# Oryctolagus cuniculus High-mobility group box 1 (Predicted) (HMGB1) [G1U2Q5]

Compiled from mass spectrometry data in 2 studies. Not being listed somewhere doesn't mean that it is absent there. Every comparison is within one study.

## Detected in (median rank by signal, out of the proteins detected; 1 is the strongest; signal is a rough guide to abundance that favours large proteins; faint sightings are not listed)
heart left ventricle — no. 670 of 4300 (1 study)
liver — no. 720 of 1100 (1 study)
liver (Oryctolagus cuniculus with Rabbit haemorrhagic disease virus) — no. 840 of 1200 (1 study)